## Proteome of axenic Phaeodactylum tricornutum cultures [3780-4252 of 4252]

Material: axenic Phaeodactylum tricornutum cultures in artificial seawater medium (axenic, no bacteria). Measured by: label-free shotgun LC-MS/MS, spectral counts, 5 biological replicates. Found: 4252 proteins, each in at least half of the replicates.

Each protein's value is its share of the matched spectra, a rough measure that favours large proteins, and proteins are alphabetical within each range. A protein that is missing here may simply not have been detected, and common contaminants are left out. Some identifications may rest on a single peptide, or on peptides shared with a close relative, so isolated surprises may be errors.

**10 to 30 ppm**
• 2746667782 Ga0206392_0034 hypothetical protein [uncultured Rhodobacteriaceae sp. PT6CLA]
• 2746667800 Ga0206392_0052 hypothetical protein [uncultured Rhodobacteriaceae sp. PT6CLA]
• 2746667892 Ga0206392_0144 hypothetical protein [uncultured Rhodobacteriaceae sp. PT6CLA]
• 2746667983 Ga0206392_0235 pyruvate dehydrogenase E2 component (dihydrolipoamide acetyltransferase) [uncultured Rhodobacteriaceae sp. PT6CLA]
• 2746668799 Ga0206392_1051 uncharacterized Fe-S cluster protein YjdI [uncultured Rhodobacteriaceae sp. PT6CLA]
• 2746668813 Ga0206392_1065 hydroxypyruvate reductase [uncultured Rhodobacteriaceae sp. PT6CLA]
• 2746669146 Ga0206392_1398 cellulose synthase/poly-beta-1,6-N-acetylglucosamine synthase-like glycosyltransferase [uncultured Rhodobacteriaceae sp. PT6CLA]
• 2746669311 Ga0206392_1563 TRAP transporter TAXI family solute receptor [uncultured Rhodobacteriaceae sp. PT6CLA]
• 2746670064 Ga0206392_2316 uncharacterized protein (TIGR02231 family) [uncultured Rhodobacteriaceae sp. PT6CLA]
• 2746670197 Ga0206392_2449 glutamate synthase (NADPH) large subunit [uncultured Rhodobacteriaceae sp. PT6CLA]
• 2746670466 Ga0206392_2718 flagellar biosynthesis protein FlhA [uncultured Rhodobacteriaceae sp. PT6CLA]
• 2746670764 Ga0206392_3016 2-isopropylmalate synthase [uncultured Rhodobacteriaceae sp. PT6CLA]
• 2746671005 Ga0206392_3257 ATP synthase F1 subcomplex beta subunit [uncultured Rhodobacteriaceae sp. PT6CLA]
• 2746671392 Ga0206392_3644 LacI family transcriptional regulator [uncultured Rhodobacteriaceae sp. PT6CLA]
• ADY18514.1 ribosomal protein S2 (mitochondrion)
• ADY18521.1 NADH dehydrogenase subunit 1 (mitochondrion)
• ADY18523.1 ribosomal protein S11 (mitochondrion)
• AP1SIGMA Predicted protein {ECO:0000313
• APC11 Predicted protein {ECO:0000313
• CAM2 Calmodulin {ECO:0000313
• CSN7 COP9 SigNalosome subunit 7 {ECO:0000313
• FRU2 Frustulin 2 {ECO:0000313
• GAPDH_3 Glyceraldehyde-3-phosphate dehydrogenase {ECO:0000256
• HAD1 3-hydroxyacyl-coenzyme A dehydrogenase {ECO:0000313
• Phatr3_draftJ1315.p1 Predicted protein {ECO:0000313
• Phatr3_draftJ1431.p1 Predicted protein {ECO:0000313
• Phatr3_draftJ295.p1 Predicted protein {ECO:0000313
• Phatr3_EG00033.p1
• Phatr3_EG00096.p1
• Phatr3_EG00188.p1
• Phatr3_EG00388.p1
• Phatr3_EG00401.p1
• Phatr3_EG00424.p1
• Phatr3_EG00544.p1
• Phatr3_EG00554.p1
• Phatr3_EG00572.p1
• Phatr3_EG00590.p1 Predicted protein {ECO:0000313
• Phatr3_EG00604.p1
• Phatr3_EG00834.p1
• Phatr3_EG00845.p1
• Phatr3_EG00991.p1
• Phatr3_EG01025.p1
• Phatr3_EG01060.p1
• Phatr3_EG01074.p1
• Phatr3_EG01158.p1
• Phatr3_EG01177.p1
• Phatr3_EG01334.p1
• Phatr3_EG01394.p1
• Phatr3_EG01618.p1
• Phatr3_EG01630.p1
• Phatr3_EG01652.p1
• Phatr3_EG01702.p1
• Phatr3_EG01726.p1
• Phatr3_EG01741.p1
• Phatr3_EG01757.p1
• Phatr3_EG01764.p1
• Phatr3_EG01822.p1
• Phatr3_EG01825.p1
• Phatr3_EG01847.p1
• Phatr3_EG02097.p1
• Phatr3_EG02126.p1
• Phatr3_EG02184.p1
• Phatr3_EG02227.p1 Predicted protein {ECO:0000313
• Phatr3_EG02257.p1 Proteasome subunit beta type {ECO:0000256
• Phatr3_EG02301.p1 Predicted protein {ECO:0000313
• Phatr3_EG02302.p1 Predicted protein {ECO:0000313
• Phatr3_EG02338.p1 Predicted protein {ECO:0000313
• Phatr3_EG02344.p1 Predicted protein {ECO:0000313
• Phatr3_EG02353.p1 Predicted protein {ECO:0000313
• Phatr3_EG02358.p1 Predicted protein {ECO:0000313
• Phatr3_EG02370.p1 Predicted protein {ECO:0000313
• Phatr3_EG02428.p1 Predicted protein {ECO:0000313
• Phatr3_EG02472.p1
• Phatr3_EG02488.p1 Predicted protein {ECO:0000313
• Phatr3_EG02539.p1 Predicted protein {ECO:0000313
• Phatr3_EG02564.p1 Predicted protein {ECO:0000313
• Phatr3_EG02590.p1 Predicted protein {ECO:0000313
• Phatr3_EG02631.p1
• Phatr3_J10128.p1 Predicted protein {ECO:0000313
• Phatr3_J10213.p1 Predicted protein {ECO:0000313
• Phatr3_J10291.p1 Predicted protein {ECO:0000313
• Phatr3_J10722.p1 Predicted protein {ECO:0000313
• Phatr3_J10976.p1
• Phatr3_J11236.p1
• Phatr3_J11248.p1 Predicted protein {ECO:0000313
• Phatr3_J11990.p1 Predicted protein {ECO:0000313
• Phatr3_J12662.p1 Predicted protein {ECO:0000313
• Phatr3_J12731.p1 Predicted protein {ECO:0000313
• Phatr3_J13167.p1 Predicted protein {ECO:0000313
• Phatr3_J13192.p1 Predicted protein {ECO:0000313
• Phatr3_J14143.p1 Predicted protein {ECO:0000313
• Phatr3_J14682.p1 Predicted protein {ECO:0000313
• Phatr3_J14767.p1 Predicted protein {ECO:0000313
• Phatr3_J14778.p1 Predicted protein {ECO:0000313
• Phatr3_J14998.p1
• Phatr3_J16067.p1 Predicted protein {ECO:0000313
• Phatr3_J16157.p1 Predicted protein {ECO:0000313
• Phatr3_J16859.p1 Predicted protein {ECO:0000313
• Phatr3_J17228.p1 Predicted protein {ECO:0000313
• Phatr3_J18128.p1 Predicted protein {ECO:0000313
• Phatr3_J1864.p1 Predicted protein {ECO:0000313
• Phatr3_J20905.p1 Predicted protein {ECO:0000313
• Phatr3_J2542.p1 Predicted protein {ECO:0000313
• Phatr3_J25974.p1 Predicted protein {ECO:0000313
• Phatr3_J26952.p1 Ferrochelatase {ECO:0000256
• Phatr3_J27956.p1 Predicted protein {ECO:0000313
• Phatr3_J28215.p1
• Phatr3_J28482.p1 Predicted protein {ECO:0000313
• Phatr3_J28568.p1
• Phatr3_J28841.p1 Predicted protein {ECO:0000313
• Phatr3_J31068.p1
• Phatr3_J31663.p1 Predicted protein {ECO:0000313
• Phatr3_J31725.p1 Predicted protein {ECO:0000313
• Phatr3_J31740.p1 Predicted protein {ECO:0000313
• Phatr3_J31819.p1 Predicted protein {ECO:0000313
• Phatr3_J31982.p1 Predicted protein {ECO:0000313
• Phatr3_J32822.p1
• Phatr3_J32823.p1 Predicted protein {ECO:0000313
• Phatr3_J33077.p1 Predicted protein {ECO:0000313
• Phatr3_J33198.p1 Predicted protein {ECO:0000313
• Phatr3_J33217.p1 Predicted protein {ECO:0000313
• Phatr3_J33218.p1 Predicted protein {ECO:0000313
• Phatr3_J33427.p1 Predicted protein {ECO:0000313
• Phatr3_J33450.p1 Predicted protein {ECO:0000313
• Phatr3_J33725.p1 Predicted protein {ECO:0000313
• Phatr3_J33765.p1 Predicted protein {ECO:0000313
• Phatr3_J34822.p1 Predicted protein {ECO:0000313
• Phatr3_J35118.p1 Predicted protein {ECO:0000313
• Phatr3_J35150.p1 Predicted protein {ECO:0000313
• Phatr3_J35233.p1 Predicted protein {ECO:0000313
• Phatr3_J35647.p1 Predicted protein {ECO:0000313
• Phatr3_J3578.p1 tRNA pseudouridine synthase {ECO:0000256
• Phatr3_J35799.p1 Predicted protein {ECO:0000313
• Phatr3_J36397.p1
• Phatr3_J37042.p1 Predicted protein {ECO:0000313
• Phatr3_J38005.p1 Predicted protein {ECO:0000313
• Phatr3_J38064.p1 Predicted protein {ECO:0000313
• Phatr3_J38662.p1 Predicted protein {ECO:0000313
• Phatr3_J38916.p1 Predicted protein {ECO:0000313
• Phatr3_J39048.p1 Predicted protein {ECO:0000313
• Phatr3_J39057.p1 Predicted protein {ECO:0000313
• Phatr3_J39165.p1 Predicted protein {ECO:0000313
• Phatr3_J39243.p1 Predicted protein {ECO:0000313
• Phatr3_J39274.p1 Predicted protein {ECO:0000313
• Phatr3_J39710.p1 Predicted protein {ECO:0000313
• Phatr3_J40063.p1 Predicted protein {ECO:0000313
• Phatr3_J40136.p1
• Phatr3_J40148.p1 Predicted protein {ECO:0000313
• Phatr3_J40271.p1 Predicted protein {ECO:0000313
• Phatr3_J41063.p1 Predicted protein {ECO:0000313
• Phatr3_J41268.p1 Predicted protein {ECO:0000313
• Phatr3_J41348.p1 Predicted protein {ECO:0000313
• Phatr3_J41530.p1 Predicted protein {ECO:0000313
• Phatr3_J41545.p1 Predicted protein {ECO:0000313
• Phatr3_J41894.p1 Predicted protein {ECO:0000313
• Phatr3_J41947.p1 Predicted protein {ECO:0000313
• Phatr3_J42548.p1 Predicted protein {ECO:0000313
• Phatr3_J42787.p1 Predicted protein {ECO:0000313
• Phatr3_J42882.p1 Predicted protein {ECO:0000313
• Phatr3_J43043.p1 Predicted protein {ECO:0000313
• Phatr3_J43063.p1 Predicted protein {ECO:0000313
• Phatr3_J43116.p1 Predicted protein {ECO:0000313
• Phatr3_J43126.p1 Predicted protein {ECO:0000313
• Phatr3_J43223.p1 Sulfhydryl oxidase {ECO:0000256
• Phatr3_J43230.p1 Predicted protein {ECO:0000313
• Phatr3_J43267.p1 Predicted protein {ECO:0000313
• Phatr3_J43278.p1 Predicted protein {ECO:0000313
• Phatr3_J43304.p1 Predicted protein {ECO:0000313
• Phatr3_J43317.p1 Predicted protein {ECO:0000313
• Phatr3_J43373.p1 Predicted protein {ECO:0000313
• Phatr3_J43435.p1 Predicted protein {ECO:0000313
• Phatr3_J43493.p1 Predicted protein {ECO:0000313
• Phatr3_J43560.p1 Predicted protein {ECO:0000313
• Phatr3_J43563.p1 Predicted protein {ECO:0000313
• Phatr3_J43685.p1 Predicted protein {ECO:0000313
• Phatr3_J43744.p1 Predicted protein {ECO:0000313
• Phatr3_J43886.p1 Predicted protein {ECO:0000313
• Phatr3_J43921.p1 Predicted protein {ECO:0000313
• Phatr3_J43953.p1 Predicted protein {ECO:0000313
• Phatr3_J44005.p1
• Phatr3_J44011.p1 Predicted protein {ECO:0000313
• Phatr3_J44042.p1 Predicted protein {ECO:0000313
• Phatr3_J44066.p1 Predicted protein {ECO:0000313
• Phatr3_J44141.p1 Predicted protein {ECO:0000313
• Phatr3_J44205.p1 Predicted protein {ECO:0000313
• Phatr3_J44229.p1 Predicted protein {ECO:0000313
• Phatr3_J44239.p1
• Phatr3_J44266.p1 Predicted protein {ECO:0000313
• Phatr3_J44278.p1 Predicted protein {ECO:0000313
• Phatr3_J44296.p1 Predicted protein {ECO:0000313
• Phatr3_J44338.p1 Predicted protein {ECO:0000313
• Phatr3_J44384.p1 Predicted protein {ECO:0000313
• Phatr3_J44439.p1 Predicted protein {ECO:0000313
• Phatr3_J44515.p1 Predicted protein {ECO:0000313
• Phatr3_J44556.p1 Peptidyl-prolyl cis-trans isomerase {ECO:0000256
• Phatr3_J44743.p1 Predicted protein {ECO:0000313
• Phatr3_J44757.p1 Predicted protein {ECO:0000313
• Phatr3_J44784.p1 Predicted protein {ECO:0000313
• Phatr3_J44790.p1 Predicted protein {ECO:0000313
• Phatr3_J44835.p1 Predicted protein {ECO:0000313
• Phatr3_J44878.p1 Predicted protein {ECO:0000313
• Phatr3_J44886.p1 Predicted protein {ECO:0000313
• Phatr3_J44888.p1 Putative uncharacterized protein {ECO:0000313
• Phatr3_J44970.p1 Predicted protein {ECO:0000313
• Phatr3_J45029.p1 Predicted protein {ECO:0000313
• Phatr3_J45037.p1 Predicted protein {ECO:0000313
• Phatr3_J45104.p1 Predicted protein {ECO:0000313
• Phatr3_J45141.p1 Oxidoreductase {ECO:0000313
• Phatr3_J45154.p1 Predicted protein {ECO:0000313
• Phatr3_J45216.p1 Putative uncharacterized protein {ECO:0000313
• Phatr3_J45355.p1 Predicted protein {ECO:0000313
• Phatr3_J45475.p1 Predicted protein {ECO:0000313
• Phatr3_J45518.p1 Predicted protein {ECO:0000313
• Phatr3_J45546.p1
• Phatr3_J45570.p1 Predicted protein {ECO:0000313
• Phatr3_J45659.p1 Predicted protein {ECO:0000313
• Phatr3_J45743.p1 Predicted protein {ECO:0000313
• Phatr3_J45790.p1 Predicted protein {ECO:0000313
• Phatr3_J45901.p1 Predicted protein {ECO:0000313
• Phatr3_J45919.p1 Predicted protein {ECO:0000313
• Phatr3_J46005.p1 Predicted protein {ECO:0000313
• Phatr3_J46022.p1 Predicted protein {ECO:0000313
• Phatr3_J46028.p1 Predicted protein {ECO:0000313
• Phatr3_J46123.p1 Palmitoyltransferase {ECO:0000256
• Phatr3_J46164.p1 Predicted protein {ECO:0000313
• Phatr3_J46199.p1 Predicted protein {ECO:0000313
• Phatr3_J4634.p1 Palmitoyltransferase {ECO:0000256
• Phatr3_J46371.p1 Predicted protein {ECO:0000313
• Phatr3_J46399.p1 Predicted protein {ECO:0000313
• Phatr3_J46446.p1 Predicted protein {ECO:0000313
• Phatr3_J46524.p1 Predicted protein {ECO:0000313
• Phatr3_J46593.p1 Predicted protein {ECO:0000313
• Phatr3_J46645.p1 Predicted protein {ECO:0000313
• Phatr3_J46673.p1 Predicted protein {ECO:0000313
• Phatr3_J46676.p1 Predicted protein {ECO:0000313
• Phatr3_J46808.p1 Predicted protein {ECO:0000313
• Phatr3_J46855.p1 Predicted protein {ECO:0000313
• Phatr3_J46877.p1 Predicted protein {ECO:0000313
• Phatr3_J47054.p1 Predicted protein {ECO:0000313
• Phatr3_J47060.p1 Predicted protein {ECO:0000313
• Phatr3_J47149.p1 Predicted protein {ECO:0000313
• Phatr3_J47250.p1 Phosphatidate cytidylyltransferase {ECO:0000256
• Phatr3_J47271.p1 Predicted protein {ECO:0000313
• Phatr3_J47550.p1 Predicted protein {ECO:0000313
• Phatr3_J47569.p1 Predicted protein {ECO:0000313
• Phatr3_J47595.p1 Predicted protein {ECO:0000313
• Phatr3_J47617.p1 Predicted protein {ECO:0000313
• Phatr3_J47720.p1 Predicted protein {ECO:0000313
• Phatr3_J47759.p1 Predicted protein {ECO:0000313
• Phatr3_J47823.p1 Predicted protein {ECO:0000313
• Phatr3_J47912.p1 Predicted protein {ECO:0000313
• Phatr3_J47950.p1 Predicted protein {ECO:0000313
• Phatr3_J48099.p1 Predicted protein {ECO:0000313
• Phatr3_J48248.p1 Predicted protein {ECO:0000313
• Phatr3_J48252.p1 Predicted protein {ECO:0000313
• Phatr3_J48259.p1 Predicted protein {ECO:0000313
• Phatr3_J48273.p1 Predicted protein {ECO:0000313
• Phatr3_J48300.p1 Predicted protein {ECO:0000313
• Phatr3_J48308.p1 Predicted protein {ECO:0000313
• Phatr3_J48313.p1 Predicted protein {ECO:0000313
• Phatr3_J48422.p1 Predicted protein {ECO:0000313
• Phatr3_J48536.p1 Predicted protein {ECO:0000313
• Phatr3_J48555.p1 Predicted protein {ECO:0000313
• Phatr3_J48568.p1 Predicted protein {ECO:0000313
• Phatr3_J48634.p1 Predicted protein {ECO:0000313
• Phatr3_J48695.p1 Predicted protein {ECO:0000313
• Phatr3_J48753.p1
• Phatr3_J48763.p1 Predicted protein {ECO:0000313
• Phatr3_J48851.p1 Predicted protein {ECO:0000313
• Phatr3_J48896.p1 Predicted protein {ECO:0000313
• Phatr3_J49026.p1 Predicted protein {ECO:0000313
• Phatr3_J49069.p1 Predicted protein {ECO:0000313
• Phatr3_J49166.p1 Predicted protein {ECO:0000313
• Phatr3_J49172.p1 Predicted protein {ECO:0000313
• Phatr3_J49176.p1
• Phatr3_J49187.p1 Predicted protein {ECO:0000313
• Phatr3_J49198.p1 Predicted protein {ECO:0000313
• Phatr3_J49216.p1 Predicted protein {ECO:0000313
• Phatr3_J49443.p1 Predicted protein {ECO:0000313
• Phatr3_J49472.p1 Predicted protein {ECO:0000313
• Phatr3_J49491.p1 Predicted protein {ECO:0000313
• Phatr3_J49537.p1 Predicted protein {ECO:0000313
• Phatr3_J49563.p1 Predicted protein {ECO:0000313
• Phatr3_J49610.p1 Exo-1,3-beta-glucosidase {ECO:0000313
• Phatr3_J49635.p1 Predicted protein {ECO:0000313
• Phatr3_J49670.p1 Predicted protein {ECO:0000313
• Phatr3_J49718.p1 Predicted protein {ECO:0000313
• Phatr3_J49719.p1 Predicted protein {ECO:0000313
• Phatr3_J49836.p1 Predicted protein {ECO:0000313
• Phatr3_J49905.p1 Predicted protein {ECO:0000313
• Phatr3_J49913.p1 Predicted protein {ECO:0000313
• Phatr3_J49921.p1
• Phatr3_J49973.p1 Predicted protein {ECO:0000313
• Phatr3_J50130.p1 Predicted protein {ECO:0000313
• Phatr3_J50224.p1 Predicted protein {ECO:0000313
• Phatr3_J50434.p1 Predicted protein {ECO:0000313
• Phatr3_J50491.p1 Predicted protein {ECO:0000313
• Phatr3_J50607.p1 Predicted protein {ECO:0000313
• Phatr3_J51412.p1
• Phatr3_J5142.p1 Predicted protein {ECO:0000313
• Phatr3_J51422.p1 1-aminocyclopropane-1-carboxylate synthase {ECO:0000313
• Phatr3_J52367.p1
• Phatr3_J52412.p1 Chloride channel protein {ECO:0000256
• Phatr3_J54119.p1 Rad7-like protein {ECO:0000313
• Phatr3_J54164.p1 Bacterial type voltage activated sodium channel {ECO:0000313
• Phatr3_J54805.p1
• Phatr3_J5857.p1 Predicted protein {ECO:0000313
• Phatr3_J6151.p1 Proteasome subunit beta type {ECO:0000256
• Phatr3_J6697.p1
• Phatr3_J7164.p1 Predicted protein {ECO:0000313
• Phatr3_J7626.p1 Peptidyl-prolyl cis-trans isomerase {ECO:0000256
• Phatr3_J7763.p1 Predicted protein {ECO:0000313
• Phatr3_J8096.p1 Predicted protein {ECO:0000313
• Phatr3_J8154.p1 Peptidyl-prolyl cis-trans isomerase {ECO:0000256
• Phatr3_J8810.p1
• Phatr3_J9283.p1 Predicted protein {ECO:0000313
• Phatr3_J9984.p1 Predicted protein {ECO:0000313
• psaJ Photosystem I reaction center subunit IX
• PTBZIPX BZIP tanscription factor {ECO:0000313
• RNAP-II_3 Predicted protein {ECO:0000313
• rpl29 Large ribosomal subunit protein uL29c
• SLC4A_1 Predicted protein {ECO:0000313
• TPT4 Predicted protein {ECO:0000313
• TRD4
• VDL1 Precursor of protein violaxanthin deepoxidase-like protein {ECO:0000313
• VDL2 Precursor of protein violaxanthin deepoxidase-like protein {ECO:0000313
• YP_874445.1 hypothetical protein PhtrCp088 (chloroplast)

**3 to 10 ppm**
• 2746667952 Ga0206392_0204 GTP-binding protein TypA/BipA [uncultured Rhodobacteriaceae sp. PT6CLA]
• 2746669450 Ga0206392_1702 TolB protein [uncultured Rhodobacteriaceae sp. PT6CLA]
• 2746670145 Ga0206392_2397 ATP-dependent HslUV protease ATP-binding subunit HslU [uncultured Rhodobacteriaceae sp. PT6CLA]
• 2746670392 Ga0206392_2644 L-lactate dehydrogenase (cytochrome) [uncultured Rhodobacteriaceae sp. PT6CLA]
• 2746670999 Ga0206392_3251 ATP-dependent Clp protease ATP-binding subunit ClpA [uncultured Rhodobacteriaceae sp. PT6CLA]
• 2746671023 Ga0206392_3275 chaperonin GroEL [uncultured Rhodobacteriaceae sp. PT6CLA]
• 2746671060 Ga0206392_3312 hypothetical protein [uncultured Rhodobacteriaceae sp. PT6CLA]
• 2746671084 Ga0206392_3336 hypothetical protein [uncultured Rhodobacteriaceae sp. PT6CLA]
• 2746671315 Ga0206392_3567 dihydroorotate oxidase A [uncultured Rhodobacteriaceae sp. PT6CLA]
• ATPASE1-1B P1B, P type ATPase {ECO:0000313
• CBP Calcium binding protein {ECO:0000313
• DEI1 Predicted protein {ECO:0000313
• DRR1 Diatom response regulator 1 {ECO:0000313
• FEN1 Flap endonuclease 1
• GDCT_1 Glycine decarboxylase t-protein {ECO:0000313
• GEL1 Gelsolin {ECO:0000313
• ISIP2B Iron starvation induced protein {ECO:0000313
• LCYB Precursor of cyclase lycopene beta cyclase {ECO:0000313
• Phatr3_draftJ1662.p1 Predicted protein {ECO:0000313
• Phatr3_draftJ741.p1 Predicted protein {ECO:0000313
• Phatr3_draftJ955.p1
• Phatr3_EG00225.p1
• Phatr3_EG00327.p1
• Phatr3_EG00447.p1
• Phatr3_EG01198.p1
• Phatr3_EG01483.p1
• Phatr3_EG01585.p1
• Phatr3_EG01592.p1
• Phatr3_EG01772.p1
• Phatr3_EG01801.p1
• Phatr3_EG01843.p1
• Phatr3_EG01918.p1
• Phatr3_EG02179.p1
• Phatr3_EG02190.p1 Predicted protein {ECO:0000313
• Phatr3_EG02449.p1 Predicted protein {ECO:0000313
• Phatr3_J10367.p1
• Phatr3_J10499.p1 Predicted protein {ECO:0000313
• Phatr3_J11336.p1
• Phatr3_J11720.p1 Predicted protein {ECO:0000313
• Phatr3_J12921.p1 Predicted protein {ECO:0000313
• Phatr3_J13476.p1 Predicted protein {ECO:0000313
• Phatr3_J13987.p1 Predicted protein {ECO:0000313
• Phatr3_J14002.p1
• Phatr3_J14808.p1 Predicted protein {ECO:0000313
• Phatr3_J15755.p1 Predicted protein {ECO:0000313
• Phatr3_J16065.p1 Predicted protein {ECO:0000313
• Phatr3_J17265.p1
• Phatr3_J1971.p1
• Phatr3_J23833.p1 Predicted protein {ECO:0000313
• Phatr3_J25218.p1 Predicted protein {ECO:0000313
• Phatr3_J2607.p1
• Phatr3_J2738.p1 Predicted protein {ECO:0000313
• Phatr3_J31559.p1 Predicted protein {ECO:0000313
• Phatr3_J33893.p1
• Phatr3_J34168.p1 Predicted protein {ECO:0000313
• Phatr3_J34549.p1 Predicted protein {ECO:0000313
• Phatr3_J34656.p1 Predicted protein {ECO:0000313
• Phatr3_J34944.p1 Predicted protein {ECO:0000313
• Phatr3_J35050.p1 Predicted protein {ECO:0000313
• Phatr3_J35460.p1 Predicted protein {ECO:0000313
• Phatr3_J35589.p1 Predicted protein {ECO:0000313
• Phatr3_J35692.p1 Predicted protein {ECO:0000313
• Phatr3_J35749.p1 Predicted protein {ECO:0000313
• Phatr3_J36125.p1 Predicted protein {ECO:0000313
• Phatr3_J3621.p1
• Phatr3_J36270.p1
• Phatr3_J37009.p1 Predicted protein {ECO:0000313
• Phatr3_J37758.p1
• Phatr3_J38881.p1 Predicted protein {ECO:0000313
• Phatr3_J3940.p1 Predicted protein {ECO:0000313
• Phatr3_J39471.p1 Predicted protein {ECO:0000313
• Phatr3_J42364.p1 Predicted protein {ECO:0000313
• Phatr3_J42672.p1 Predicted protein {ECO:0000313
• Phatr3_J42884.p1 Predicted protein {ECO:0000313
• Phatr3_J42892.p1 Predicted protein {ECO:0000313
• Phatr3_J42896.p1 Predicted protein {ECO:0000313
• Phatr3_J43008.p1 Predicted protein {ECO:0000313
• Phatr3_J43025.p1 Predicted protein {ECO:0000313
• Phatr3_J43165.p1 Predicted protein {ECO:0000313
• Phatr3_J43489.p1 Predicted protein {ECO:0000313
• Phatr3_J43596.p1 Predicted protein {ECO:0000313
• Phatr3_J43819.p1 Predicted protein {ECO:0000313
• Phatr3_J43905.p1 Predicted protein {ECO:0000313
• Phatr3_J44121.p1 Predicted protein {ECO:0000313
• Phatr3_J44311.p1 Predicted protein {ECO:0000313
• Phatr3_J44369.p1 Predicted protein {ECO:0000313
• Phatr3_J44441.p1 Predicted protein {ECO:0000313
• Phatr3_J44531.p1 Protein-L-isoaspartate O-methyltransferase {ECO:0000256
• Phatr3_J44534.p1 Predicted protein {ECO:0000313
• Phatr3_J44632.p1 Predicted protein {ECO:0000313
• Phatr3_J44767.p1 Predicted protein {ECO:0000313
• Phatr3_J44800.p1 Predicted protein {ECO:0000313
• Phatr3_J44803.p1
• Phatr3_J44818.p1
• Phatr3_J45123.p1 Predicted protein {ECO:0000313
• Phatr3_J45294.p1 Predicted protein {ECO:0000313
• Phatr3_J45404.p1 Predicted protein {ECO:0000313
• Phatr3_J45536.p1 Predicted protein {ECO:0000313
• Phatr3_J45874.p1 Predicted protein {ECO:0000313
• Phatr3_J45908.p1 Predicted protein {ECO:0000313
• Phatr3_J45913.p1 Predicted protein {ECO:0000313
• Phatr3_J46029.p1 Predicted protein {ECO:0000313
• Phatr3_J46093.p1 Predicted protein {ECO:0000313
• Phatr3_J46302.p1 Predicted protein {ECO:0000313
• Phatr3_J46485.p1 Predicted protein {ECO:0000313
• Phatr3_J46586.p1 Predicted protein {ECO:0000313
• Phatr3_J46643.p1 Predicted protein {ECO:0000313
• Phatr3_J46943.p1 Predicted protein {ECO:0000313
• Phatr3_J47110.p1 Predicted protein {ECO:0000313
• Phatr3_J47297.p1 Predicted protein {ECO:0000313
• Phatr3_J47845.p1 Predicted protein {ECO:0000313
• Phatr3_J47968.p1 Predicted protein {ECO:0000313
• Phatr3_J48122.p1
• Phatr3_J48204.p1 Long-chain-alcohol oxidase {ECO:0000256
• Phatr3_J48220.p1 Predicted protein {ECO:0000313
• Phatr3_J48255.p1 Predicted protein {ECO:0000313
• Phatr3_J48402.p1 Predicted protein {ECO:0000313
• Phatr3_J48410.p1 Predicted protein {ECO:0000313
• Phatr3_J48427.p1 Predicted protein {ECO:0000313
• Phatr3_J48655.p1 Predicted protein {ECO:0000313
• Phatr3_J48702.p1 Predicted protein {ECO:0000313
• Phatr3_J48934.p1 Predicted protein {ECO:0000313
• Phatr3_J49288.p1 Oxidoreductase {ECO:0000313
• Phatr3_J49335.p1 Predicted protein {ECO:0000313
• Phatr3_J49505.p1 Predicted protein {ECO:0000313
• Phatr3_J49678.p1 Predicted protein {ECO:0000313
• Phatr3_J50038.p1 Predicted protein {ECO:0000313
• Phatr3_J50079.p1
• Phatr3_J50140.p1 Predicted protein {ECO:0000313
• Phatr3_J50296.p1 Predicted protein {ECO:0000313
• Phatr3_J50302.p1 Predicted protein {ECO:0000313
• Phatr3_J50332.p1 Predicted protein {ECO:0000313
• Phatr3_J50372.p1
• Phatr3_J50624.p1 Putative uncharacterized protein {ECO:0000313
• Phatr3_J50630.p1 Predicted protein {ECO:0000313
• Phatr3_J51720.p1 Fumarate reductase flavoprotein {ECO:0000313
• Phatr3_J55013.p1 N-methyl transferase {ECO:0000313
• Phatr3_J5527.p1 Predicted protein {ECO:0000313
• Phatr3_J6586.p1 Predicted protein {ECO:0000313
• Phatr3_J8860.p1
• Phatr3_J9020.p1 Predicted protein {ECO:0000313
• Phatr3_J9137.p1 Predicted protein {ECO:0000313
• PT-BUB3 WD40 mitotic checkpoint-like protein similar to spleen mitotic checkpoint BUB3 {ECO:0000313
• SMC3 Predicted protein {ECO:0000313
• TFIIH-P44 Suppressor of stem-loop protein 1 {ECO:0000313
• VPPIB Predicted protein {ECO:0000313